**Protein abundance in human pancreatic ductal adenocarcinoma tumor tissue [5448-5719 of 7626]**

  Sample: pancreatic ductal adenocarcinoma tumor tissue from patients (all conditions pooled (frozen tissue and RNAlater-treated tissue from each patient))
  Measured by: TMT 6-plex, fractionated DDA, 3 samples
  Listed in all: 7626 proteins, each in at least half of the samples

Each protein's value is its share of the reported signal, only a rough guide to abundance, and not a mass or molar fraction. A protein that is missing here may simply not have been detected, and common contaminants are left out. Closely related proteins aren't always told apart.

| rank | gene | protein id | name | share (ppm) |
| --- | --- | --- | --- | --- |
| 5448 | CHCHD5 | Q9BSY4 | Coiled-coil-helix-coiled-coil-helix domain-containing protein 5 | 9.3 |
| 5449 | DENND4B | O75064 | DENN domain-containing protein 4B | 9.3 |
| 5450 | ASRGL1 | Q7L266 | Isoaspartyl peptidase/L-asparaginase | 9.3 |
| 5451 | SZRD1 | Q7Z422 | SUZ RNA-binding domain-containing | 9.3 |
| 5452 | TTC17 | Q96AE7 | Tetratricopeptide repeat protein 17 | 9.3 |
| 5453 | ESAM | Q96AP7 | Endothelial cell-selective adhesion molecule | 9.3 |
| 5454 | PIGN | O95427 | GPI ethanolamine phosphate transferase 1 | 9.3 |
| 5455 | DOCK4 | Q8N1I0 | Dedicator of cytokinesis protein 4 | 9.3 |
| 5456 | SENP3 | Q9H4L4 | Sentrin-specific protease 3 | 9.2 |
| 5457 | NEO1 | Q92859 | Neogenin | 9.2 |
| 5458 | PSMG2 | Q969U7 | Proteasome assembly chaperone 2 | 9.2 |
| 5459 | UBXN7 | O94888 | UBX domain-containing protein 7 | 9.2 |
| 5460 | LHFPL6 | Q9Y693 | LHFPL tetraspan subfamily member 6 protein | 9.2 |
| 5461 | KIF3B | O15066 | Kinesin-like protein KIF3B | 9.2 |
| 5462 | EXOG | Q9Y2C4 | Nuclease EXOG, mitochondrial | 9.2 |
| 5463 | MECR | Q9BV79 | Enoyl-[acyl-carrier-protein] reductase, mitochondrial | 9.2 |
| 5464 | CDK4 | P11802 | Cyclin-dependent kinase 4 | 9.2 |
| 5465 | MAGED1 | Q9Y5V3 | Melanoma-associated antigen D1 | 9.2 |
| 5466 | MRPS16 | Q9Y3D3 | Small ribosomal subunit protein bS16m | 9.2 |
| 5467 | THOC7 | Q6I9Y2 | THO complex subunit 7 | 9.2 |
| 5468 | EMP3 | P54852 | Epithelial membrane protein 3 | 9.2 |
| 5469 | UGT2A3 | Q6UWM9 | UDP-glucuronosyltransferase 2A3 | 9.1 |
| 5470 | RUNX1 | Q01196 | Runt-related transcription factor 1 | 9.1 |
| 5471 | GLT8D2 | Q9H1C3 | Glycosyltransferase 8 domain-containing protein 2 | 9.1 |
| 5472 | MIEN1 | Q9BRT3 | Migration and invasion enhancer 1 | 9.1 |
| 5473 | EXOSC5 | Q9NQT4 | Exosome complex component RRP46 | 9.1 |
| 5474 | TBP/TBPL2 | P20226 | TATA-box-binding protein | 9.1 |
| 5475 | ROMO1 | P60602 | Reactive oxygen species modulator 1 | 9.1 |
| 5476 | GRSF1 | Q12849 | G-rich sequence factor 1 | 9.1 |
| 5477 | TTC39B | Q5VTQ0 | Tetratricopeptide repeat protein 39B | 9.1 |
| 5478 | PLEKHA7 | Q6IQ23 | Pleckstrin homology domain-containing family A member 7 | 9.1 |
| 5479 | BLOC1S4 | Q9NUP1 | Biogenesis of lysosome-related organelles complex 1 subunit 4 | 9.1 |
| 5480 | RUFY2 | Q8WXA3 | RUN and FYVE domain-containing protein 2 | 9.1 |
| 5481 | UBASH3B | Q8TF42 | Ubiquitin-associated and SH3 domain-containing protein B | 9.1 |
| 5482 | PHYHD1 | Q5SRE7 | Phytanoyl-CoA dioxygenase domain-containing protein 1 | 9.1 |
| 5483 | ITGB1BP1 | O14713 | Integrin beta-1-binding protein 1 | 9 |
| 5484 | DOHH | Q9BU89 | Deoxyhypusine hydroxylase | 9 |
| 5485 | SNED1 | Q8TER0 | Sushi, nidogen and EGF-like domain-containing protein 1 | 9 |
| 5486 | EIF4E3 | Q8N5X7 | Eukaryotic translation initiation factor 4E type 3 | 9 |
| 5487 | MTA3 | Q9BTC8 | Metastasis-associated protein MTA3 | 9 |
| 5488 | SPIN1/SPIN3 | Q9Y657 | Spindlin-1 | 9 |
| 5489 | QTRT2 | Q9H974 | Queuine tRNA-ribosyltransferase accessory subunit 2 | 9 |
| 5490 | NGFR | P08138 | Tumor necrosis factor receptor superfamily member 16 | 9 |
| 5491 | EPHA2 | P29317 | Ephrin type-A receptor 2 | 9 |
| 5492 | DDX10 | Q13206 | Probable ATP-dependent RNA helicase DDX10 | 9 |
| 5493 | UTP11 | Q9Y3A2 | Probable U3 small nucleolar RNA-associated protein 11 | 9 |
| 5494 | SESTD1 | Q86VW0 | SEC14 domain and spectrin repeat-containing protein 1 | 9 |
| 5495 | SDCCAG8 | Q86SQ7 | Serologically defined colon cancer antigen 8 | 9 |
| 5496 | MVB12A | Q96EY5 | Multivesicular body subunit 12A | 9 |
| 5497 | LOXL3 | P58215 | Lysyl oxidase homolog 3 | 9 |
| 5498 | MRPL17 | Q9NRX2 | Large ribosomal subunit protein bL17m | 9 |
| 5499 | NADK | O95544 | NAD kinase | 9 |
| 5500 | COL17A1 | Q9UMD9 | Collagen alpha-1(XVII) chain | 9 |
| 5501 | ATPAF1 | Q5TC12 | ATP synthase mitochondrial F1 complex assembly factor 1 | 9 |
| 5502 | TIGAR | Q9NQ88 | Fructose-2,6-bisphosphatase TIGAR | 9 |
| 5503 | PLSCR4 | Q9NRQ2 | Phospholipid scramblase 4 | 9 |
| 5504 | CCDC186 | Q7Z3E2 | Coiled-coil domain-containing protein 186 | 8.9 |
| 5505 | HAUS3 | Q68CZ6 | HAUS augmin-like complex subunit 3 | 8.9 |
| 5506 | PARVB | Q9HBI1 | Beta-parvin | 8.9 |
| 5507 | SUMO1 | P63165 | Small ubiquitin-related modifier 1 | 8.9 |
| 5508 | AATF | Q9NY61 | Protein AATF | 8.9 |
| 5509 | INTS7 | Q9NVH2 | Integrator complex subunit 7 | 8.9 |
| 5510 | CNTNAP1 | P78357 | Contactin-associated protein 1 | 8.9 |
| 5511 | POP1 | Q99575 | Ribonucleases P/MRP protein subunit POP1 | 8.9 |
| 5512 | IRAG2 | Q12912 | Inositol 1,4,5-triphosphate receptor associated 2 | 8.9 |
| 5513 | TCEAL4 | Q96EI5 | Transcription elongation factor A protein-like 4 | 8.9 |
| 5514 | PRMT3 | O60678 | Protein arginine N-methyltransferase 3 | 8.9 |
| 5515 | RIOK3 | O14730 | Serine/threonine-protein kinase RIO3 | 8.9 |
| 5516 | SGMS1 | Q86VZ5 | Phosphatidylcholine:ceramide cholinephosphotransferase 1 | 8.9 |
| 5517 | TAX1BP1 | Q86VP1 | Tax1-binding protein 1 | 8.9 |
| 5518 | CUTC | Q9NTM9 | Copper homeostasis protein cutC homolog | 8.9 |
| 5519 | ZGPAT | Q8N5A5 | Zinc finger CCCH-type with G patch domain-containing protein | 8.8 |
| 5520 | DIP2A | Q14689 | Disco-interacting protein 2 homolog A | 8.8 |
| 5521 | ADAMTS4 | O75173 | A disintegrin and metalloproteinase with thrombospondin motifs 4 | 8.8 |
| 5522 | ATXN1 | P54253 | Ataxin-1 | 8.8 |
| 5523 | FXN | Q16595 | Frataxin, mitochondrial | 8.8 |
| 5524 | CARD6 | Q9BX69 | Caspase recruitment domain-containing protein 6 | 8.8 |
| 5525 | SLC25A46 | Q96AG3 | Mitochondrial outer membrane protein SLC25A46 | 8.8 |
| 5526 | PTGDS | P41222 | Prostaglandin-H2 D-isomerase | 8.8 |
| 5527 | ATXN3 | P54252 | Ataxin-3 | 8.8 |
| 5528 | PCNT | O95613 | Pericentrin | 8.8 |
| 5529 | CLIC5 | Q9NZA1 | Chloride intracellular channel protein 5 | 8.8 |
| 5530 | SFXN2 | Q96NB2 | Sideroflexin-2 | 8.8 |
| 5531 | TLR8 | Q9NR97 | Toll-like receptor 8 | 8.8 |
| 5532 | A1CF | Q9NQ94 | APOBEC1 complementation factor | 8.8 |
| 5533 | RANBP3 | Q9H6Z4 | Ran-binding protein 3 | 8.8 |
| 5534 | GPS2 | Q13227 | G protein pathway suppressor 2 | 8.8 |
| 5535 | HOOK2 | Q96ED9 | Protein Hook homolog 2 | 8.7 |
| 5536 | ELF2 | Q15723 | ETS-related transcription factor Elf-2 | 8.7 |
| 5537 | ALKBH5 | Q6P6C2 | RNA demethylase ALKBH5 | 8.7 |
| 5538 | DERL2 | Q9GZP9 | Derlin-2 | 8.7 |
| 5539 | RBBP7 | Q16576 | Histone-binding protein RBBP7 | 8.7 |
| 5540 | INTS14 | Q96SY0 | Integrator complex subunit 14 | 8.7 |
| 5541 | RPL7L1 | Q6DKI1 | Ribosomal protein uL30-like | 8.7 |
| 5542 | HMGN5 | P82970 | High mobility group nucleosome-binding domain-containing protein 5 | 8.7 |
| 5543 | RBPJ | Q06330 | Recombining binding protein suppressor of hairless | 8.7 |
| 5544 | UCK2 | Q9BZX2 | Uridine-cytidine kinase 2 | 8.7 |
| 5545 | TENT5C | Q5VWP2 | Terminal nucleotidyltransferase 5C | 8.7 |
| 5546 | GALNT10 | Q86SR1 | Polypeptide N-acetylgalactosaminyltransferase 10 | 8.7 |
| 5547 | UBE2A | P49459 | Ubiquitin-conjugating enzyme E2 A | 8.7 |
| 5548 | SERPINB2 | P05120 | Plasminogen activator inhibitor 2 | 8.7 |
| 5549 | PRKCI | P41743 | Protein kinase C iota type | 8.7 |
| 5550 | HYPK | Q9NX55 | Huntingtin-interacting protein K | 8.7 |
| 5551 | RHOB | P62745 | Rho-related GTP-binding protein RhoB | 8.7 |
| 5552 | CYRIA | Q9H0Q0 | CYFIP-related Rac1 interactor A | 8.7 |
| 5553 | COMTD1 | Q86VU5 | Catechol O-methyltransferase domain-containing protein 1 | 8.7 |
| 5554 | KYAT1 | Q16773 | Kynurenine--oxoglutarate transaminase 1 | 8.6 |
| 5555 | RBM15B | Q8NDT2 | Putative RNA-binding protein 15B | 8.6 |
| 5556 | TLR7 | Q9NYK1 | Toll-like receptor 7 | 8.6 |
| 5557 | CNOT11 | Q9UKZ1 | CCR4-NOT transcription complex subunit 11 | 8.6 |
| 5558 | MRPS6 | P82932 | Small ribosomal subunit protein bS6m | 8.6 |
| 5559 | PSMG1 | O95456 | Proteasome assembly chaperone 1 | 8.6 |
| 5560 | POLR1E | Q9GZS1 | DNA-directed RNA polymerase I subunit RPA49 | 8.6 |
| 5561 | RMND5A | Q9H871 | E3 ubiquitin-protein transferase RMND5A | 8.6 |
| 5562 | POLR2D | O15514 | DNA-directed RNA polymerase II subunit RPB4 | 8.6 |
| 5563 | DUSP11 | O75319 | RNA/RNP complex-1-interacting phosphatase | 8.6 |
| 5564 | GCAT | O75600 | 2-amino-3-ketobutyrate coenzyme A ligase, mitochondrial | 8.6 |
| 5565 | RAF1 | P04049 | RAF proto-oncogene serine/threonine-protein kinase | 8.6 |
| 5566 | NUDT14 | O95848 | Uridine diphosphate glucose pyrophosphatase NUDT14 | 8.6 |
| 5567 | PACS2 | Q86VP3 | Phosphofurin acidic cluster sorting protein 2 | 8.6 |
| 5568 | NKTR | P30414 | NK-tumor recognition protein | 8.6 |
| 5569 | GLIPR1 | P48060 | Glioma pathogenesis-related protein 1 | 8.6 |
| 5570 | MLLT1 | Q03111 | Protein ENL | 8.6 |
| 5571 | CHPF | Q8IZ52 | Chondroitin sulfate synthase 2 | 8.6 |
| 5572 | PRR5/ARHGAP8 | P85299 | Proline-rich protein 5 | 8.6 |
| 5573 | IBA57 | Q5T440 | Iron-sulfur cluster assembly factor IBA57, mitochondrial | 8.6 |
| 5574 | DDR2 | Q16832 | Discoidin domain-containing receptor 2 | 8.6 |
| 5575 | KCTD21 | Q4G0X4 | BTB/POZ domain-containing protein KCTD21 | 8.5 |
| 5576 | SORCS2 | Q96PQ0 | VPS10 domain-containing receptor SorCS2 | 8.5 |
| 5577 | PPP1R8 | Q12972 | Nuclear inhibitor of protein phosphatase 1 | 8.5 |
| 5578 | CAMLG | P49069 | Guided entry of tail-anchored proteins factor CAMLG | 8.5 |
| 5579 | BORCS7 | Q96B45 | BLOC-1-related complex subunit 7 | 8.5 |
| 5580 | MRPL41 | Q8IXM3 | Large ribosomal subunit protein mL41 | 8.5 |
| 5581 | SAT2 | Q96F10 | Thialysine N-epsilon-acetyltransferase | 8.5 |
| 5582 | CENPC | Q03188 | Centromere protein C | 8.5 |
| 5583 | MPC1 | Q9Y5U8 | Mitochondrial pyruvate carrier 1 | 8.5 |
| 5584 | ATP8A1 | Q9Y2Q0 | Phospholipid-transporting ATPase IA | 8.5 |
| 5585 | COMMD6 | Q7Z4G1 | COMM domain-containing protein 6 | 8.5 |
| 5586 | SPP1 | P10451 | Osteopontin | 8.5 |
| 5587 | LCK | P06239 | Tyrosine-protein kinase Lck | 8.5 |
| 5588 | NFX1 | Q12986 | Transcriptional repressor NF-X1 | 8.5 |
| 5589 | NOB1 | Q9ULX3 | RNA-binding protein NOB1 | 8.5 |
| 5590 | RBBP6 | Q7Z6E9 | E3 ubiquitin-protein ligase RBBP6 | 8.5 |
| 5591 | TMEM208 | Q9BTX3 | Transmembrane protein 208 | 8.5 |
| 5592 | EXOSC6 | Q5RKV6 | Exosome complex component MTR3 | 8.5 |
| 5593 | CCDC86 | Q9H6F5 | Coiled-coil domain-containing protein 86 | 8.5 |
| 5594 | RCC1L | Q96I51 | RCC1-like G exchanging factor-like protein | 8.5 |
| 5595 | KHNYN | O15037 | Protein KHNYN | 8.4 |
| 5596 | DHRS9 | Q9BPW9 | Dehydrogenase/reductase SDR family member 9 | 8.4 |
| 5597 | ITGA9 | Q13797 | Integrin alpha-9 | 8.4 |
| 5598 | DUSP22 | Q9NRW4 | Dual specificity protein phosphatase 22 | 8.4 |
| 5599 | AGPAT1 | Q99943 | 1-acyl-sn-glycerol-3-phosphate acyltransferase alpha | 8.4 |
| 5600 | ZNF22 | P17026 | Zinc finger protein 22 | 8.4 |
| 5601 | CEACAM7 | Q14002 | Cell adhesion molecule CEACAM7 | 8.4 |
| 5602 | SLC30A4 | O14863 | Probable proton-coupled zinc antiporter SLC30A4 | 8.4 |
| 5603 | ZNFX1 | Q9P2E3 | NFX1-type zinc finger-containing protein 1 | 8.4 |
| 5604 | SMC6 | Q96SB8 | Structural maintenance of chromosomes protein 6 | 8.4 |
| 5605 | STK25 | O00506 | Serine/threonine-protein kinase 25 | 8.4 |
| 5606 | MTMR2 | Q13614 | Phosphatidylinositol-3,5-bisphosphate 3-phosphatase MTMR2 | 8.4 |
| 5607 | PIGO | Q8TEQ8 | GPI ethanolamine phosphate transferase 3, catalytic subunit | 8.4 |
| 5608 | RSF1 | Q96T23 | Remodeling and spacing factor 1 | 8.4 |
| 5609 | HGD | Q93099 | Homogentisate 1,2-dioxygenase | 8.3 |
| 5610 | TIMM17B | O60830 | Mitochondrial import inner membrane translocase subunit Tim17-B | 8.3 |
| 5611 | NAB2 | Q15742 | NGFI-A-binding protein 2 | 8.3 |
| 5612 | MCM3AP | O60318 | Germinal-center associated nuclear protein | 8.3 |
| 5613 | SPNS1 | Q9H2V7 | Protein spinster homolog 1 | 8.3 |
| 5614 | CIAO2B | Q9Y3D0 | Cytosolic iron-sulfur assembly component 2B | 8.3 |
| 5615 | RSBN1L | Q6PCB5 | Lysine-specific demethylase RSBN1L | 8.3 |
| 5616 | RBM7 | Q9Y580 | RNA-binding protein 7 | 8.3 |
| 5617 | INTS10 | Q9NVR2 | Integrator complex subunit 10 | 8.3 |
| 5618 | NR3C1 | P04150 | Glucocorticoid receptor | 8.3 |
| 5619 | PYHIN1 | Q6K0P9 | Pyrin and HIN domain-containing protein 1 | 8.3 |
| 5620 | TRIAP1 | O43715 | TP53-regulated inhibitor of apoptosis 1 | 8.2 |
| 5621 | PXK | Q7Z7A4 | PX domain-containing protein kinase-like protein | 8.2 |
| 5622 | UNC5B | Q8IZJ1 | Netrin receptor UNC5B | 8.2 |
| 5623 | GPLD1 | P80108 | Phosphatidylinositol-glycan-specific phospholipase D | 8.2 |
| 5624 | ALG9 | Q9H6U8 | Alpha-1,2-mannosyltransferase ALG9 | 8.2 |
| 5625 | VASN | Q6EMK4 | Vasorin | 8.2 |
| 5626 | ZNF703/ZNF503 | Q9H7S9 | Zinc finger protein 703 | 8.2 |
| 5627 | PAPLN | O95428 | Papilin | 8.2 |
| 5628 | ALG8 | Q9BVK2 | Dolichyl pyrophosphate Glc1Man9GlcNAc2 alpha-1,3-glucosyltransferase | 8.2 |
| 5629 | TRAPPC10 | P48553 | Trafficking protein particle complex subunit 10 | 8.2 |
| 5630 | GREM1 | O60565 | Gremlin-1 | 8.2 |
| 5631 | ARFRP1 | Q13795 | ADP-ribosylation factor-related protein 1 | 8.2 |
| 5632 | PPIL4 | Q8WUA2 | Peptidyl-prolyl cis-trans isomerase-like 4 | 8.2 |
| 5633 | EOGT | Q5NDL2 | EGF domain-specific O-linked N-acetylglucosamine transferase | 8.2 |
| 5634 | TP53I11 | O14683 | Tumor protein p53-inducible protein 11 | 8.2 |
| 5635 | POLR3C | Q9BUI4 | DNA-directed RNA polymerase III subunit RPC3 | 8.2 |
| 5636 | CHIC2 | Q9UKJ5 | Cysteine-rich hydrophobic domain-containing protein 2 | 8.2 |
| 5637 | DUS2 | Q9NX74 | tRNA-dihydrouridine(20) synthase [NAD(P)+]-like | 8.1 |
| 5638 | POLK | Q9UBT6 | DNA polymerase kappa | 8.1 |
| 5639 | TRAF6 | Q9Y4K3 | TNF receptor-associated factor 6 | 8.1 |
| 5640 | KAT2B | Q92831 | Histone acetyltransferase KAT2B | 8.1 |
| 5641 | TOE1 | Q96GM8 | Target of EGR1 protein 1 | 8.1 |
| 5642 | LDAF1 | Q96B96 | Lipid droplet assembly factor 1 | 8.1 |
| 5643 | ACOT4 | Q8N9L9 | Peroxisomal succinyl-coenzyme A thioesterase | 8.1 |
| 5644 | NKIRAS2 | Q9NYR9 | NF-kappa-B inhibitor-interacting Ras-like protein 2 | 8.1 |
| 5645 | PPCDC | Q96CD2 | Phosphopantothenoylcysteine decarboxylase | 8.1 |
| 5646 | SLC29A1 | Q99808 | Equilibrative nucleoside transporter 1 | 8.1 |
| 5647 | EFNB2 | P52799 | Ephrin-B2 | 8.1 |
| 5648 | GPRIN3 | Q6ZVF9 | G protein-regulated inducer of neurite outgrowth 3 | 8.1 |
| 5649 | DHX57 | Q6P158 | Putative ATP-dependent RNA helicase DHX57 | 8.1 |
| 5650 | TRIM59 | Q8IWR1 | Tripartite motif-containing protein 59 | 8.1 |
| 5651 | SEMA4C | Q9C0C4 | Semaphorin-4C | 8.1 |
| 5652 | INPP4A | Q96PE3 | Inositol polyphosphate-4-phosphatase type I A | 8.1 |
| 5653 | TNFSF12/TNFSF13 | O43508 | Tumor necrosis factor ligand superfamily member 12 | 8.1 |
| 5654 | FASTKD5 | Q7L8L6 | FAST kinase domain-containing protein 5, mitochondrial | 8.1 |
| 5655 | UBTD2 | Q8WUN7 | Ubiquitin domain-containing protein 2 | 8.1 |
| 5656 | IGLL1 | P15814 | Immunoglobulin lambda-like polypeptide 1 | 8.1 |
| 5657 | FRK | P42685 | Tyrosine-protein kinase FRK | 8 |
| 5658 | SIDT2 | Q8NBJ9 | SID1 transmembrane family member 2 | 8 |
| 5659 | MRPL52 | Q86TS9 | Large ribosomal subunit protein mL52 | 8 |
| 5660 | ELP4 | Q96EB1 | Elongator complex protein 4 | 8 |
| 5661 | NQO2 | P16083 | Ribosyldihydronicotinamide dehydrogenase [quinone] | 8 |
| 5662 | UQCRH/UQCRHL | P07919 | Cytochrome b-c1 complex subunit 6, mitochondrial | 8 |
| 5663 | TARS3 | A2RTX5 | Threonine--tRNA ligase 2, cytoplasmic | 8 |
| 5664 | BRD3 | Q15059 | Bromodomain-containing protein 3 | 8 |
| 5665 | DAPK3 | O43293 | Death-associated protein kinase 3 | 8 |
| 5666 | RASAL1 | O95294 | RasGAP-activating-like protein 1 | 8 |
| 5667 | SAAL1 | Q96ER3 | Protein SAAL1 | 8 |
| 5668 | SETDB1 | Q15047 | Histone-lysine N-methyltransferase SETDB1 | 8 |
| 5669 | JUNB | P17275 | Transcription factor JunB | 8 |
| 5670 | COL21A1 | Q96P44 | Collagen alpha-1(XXI) chain | 8 |
| 5671 | FREM2 | Q5SZK8 | FRAS1-related extracellular matrix protein 2 | 8 |
| 5672 | SQLE | Q14534 | Squalene monooxygenase | 8 |
| 5673 | KCTD10 | Q9H3F6 | BTB/POZ domain-containing adapter for CUL3-mediated RhoA degradation protein 3 | 8 |
| 5674 | RGL2 | O15211 | Ral guanine nucleotide dissociation stimulator-like 2 | 8 |
| 5675 | ZNF106 | Q9H2Y7 | Zinc finger protein 106 | 7.9 |
| 5676 | FPGT | O14772 | Fucose-1-phosphate guanylyltransferase | 7.9 |
| 5677 | ZFYVE19 | Q96K21 | Abscission/NoCut checkpoint regulator | 7.9 |
| 5678 | GNPTG | Q9UJJ9 | N-acetylglucosamine-1-phosphotransferase subunit gamma | 7.9 |
| 5679 | SLC15A3 | Q8IY34 | Solute carrier family 15 member 3 | 7.9 |
| 5680 | CAMK1 | Q14012 | Calcium/calmodulin-dependent protein kinase type 1 | 7.9 |
| 5681 | GLMN | Q92990 | Glomulin | 7.9 |
| 5682 | ARL6 | Q9H0F7 | ADP-ribosylation factor-like protein 6 | 7.9 |
| 5683 | SMOC2 | Q9H3U7 | SPARC-related modular calcium-binding protein 2 | 7.9 |
| 5684 | GTF2E1 | P29083 | General transcription factor IIE subunit 1 | 7.9 |
| 5685 | MMP19 | Q99542 | Matrix metalloproteinase-19 | 7.9 |
| 5686 | SFRP1 | Q8N474 | Secreted frizzled-related protein 1 | 7.9 |
| 5687 | CYBC1 | Q9BQA9 | Cytochrome b-245 chaperone 1 | 7.9 |
| 5688 | F8A1 | P23610 | 40-kDa huntingtin-associated protein | 7.9 |
| 5689 | FA2H | Q7L5A8 | Fatty acid 2-hydroxylase | 7.9 |
| 5690 | LSR | Q86X29 | Lipolysis-stimulated lipoprotein receptor | 7.9 |
| 5691 | CIZ1 | Q9ULV3 | Cip1-interacting zinc finger protein | 7.9 |
| 5692 | ANXA13 | P27216 | Annexin A13 | 7.9 |
| 5693 | ORC4 | O43929 | Origin recognition complex subunit 4 | 7.9 |
| 5694 | LSG1 | Q9H089 | Large subunit GTPase 1 homolog | 7.9 |
| 5695 | BIRC2 | Q13490 | Baculoviral IAP repeat-containing protein 2 | 7.9 |
| 5696 | XPO6 | Q96QU8 | Exportin-6 | 7.9 |
| 5697 | CD58 | P19256 | Lymphocyte function-associated antigen 3 | 7.8 |
| 5698 | PAXIP1 | Q6ZW49 | PAX-interacting protein 1 | 7.8 |
| 5699 | COX20 | Q5RI15 | Cytochrome c oxidase assembly protein COX20, mitochondrial | 7.8 |
| 5700 | VAMP5 | O95183 | Vesicle-associated membrane protein 5 | 7.8 |
| 5701 | EDEM3 | Q9BZQ6 | ER degradation-enhancing alpha-mannosidase-like protein 3 | 7.8 |
| 5702 | NAT1 | P18440 | Arylamine N-acetyltransferase 1 | 7.8 |
| 5703 | ZFYVE1 | Q9HBF4 | Zinc finger FYVE domain-containing protein 1 | 7.8 |
| 5704 | CDC42EP4 | Q9H3Q1 | Cdc42 effector protein 4 | 7.8 |
| 5705 | CHL1 | O00533 | Neural cell adhesion molecule L1-like protein | 7.8 |
| 5706 | FBXL20 | Q96IG2 | F-box/LRR-repeat protein 20 | 7.8 |
| 5707 | SLC3A1 | Q07837 | Amino acid transporter heavy chain SLC3A1 | 7.8 |
| 5708 | SH3RF1 | Q7Z6J0 | E3 ubiquitin-protein ligase SH3RF1 | 7.8 |
| 5709 | IDO1 | P14902 | Indoleamine 2,3-dioxygenase 1 | 7.8 |
| 5710 | DSN1 | Q9H410 | Kinetochore-associated protein DSN1 homolog | 7.8 |
| 5711 | ZC3H4 | Q9UPT8 | Zinc finger CCCH domain-containing protein 4 | 7.7 |
| 5712 | CA12 | O43570 | Carbonic anhydrase 12 | 7.7 |
| 5713 | TSPAN13 | O95857 | Tetraspanin-13 | 7.7 |
| 5714 | NME6 | O75414 | Nucleoside diphosphate kinase 6 | 7.7 |
| 5715 | CERCAM | Q5T4B2 | Inactive glycosyltransferase 25 family member 3 | 7.7 |
| 5716 | PTP4A2 | Q12974 | Protein tyrosine phosphatase type IVA 2 | 7.7 |
| 5717 | BRAP | Q7Z569 | BRCA1-associated protein | 7.7 |
| 5718 | ACP3 | P15309 | Prostatic acid phosphatase | 7.7 |
| 5719 | TMEM179B | Q7Z7N9 | Transmembrane protein 179B | 7.7 |